== CTHT_0067870, Small ribosomal subunit protein uS9m in Chaetomium thermophilum [G0SGX1] ==

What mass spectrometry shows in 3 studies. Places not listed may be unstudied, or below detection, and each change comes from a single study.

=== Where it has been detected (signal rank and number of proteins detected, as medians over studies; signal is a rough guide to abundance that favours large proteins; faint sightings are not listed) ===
cultured cells: no. 1500 of 5000 (1 study)
mycelium: no. 1800 of 3700 (1 study)

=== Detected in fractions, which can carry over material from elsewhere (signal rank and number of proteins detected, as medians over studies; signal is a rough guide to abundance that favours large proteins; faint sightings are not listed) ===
cultured cells, high-molecular-weight SEC fractions: no. 680 of 3000 (1 study)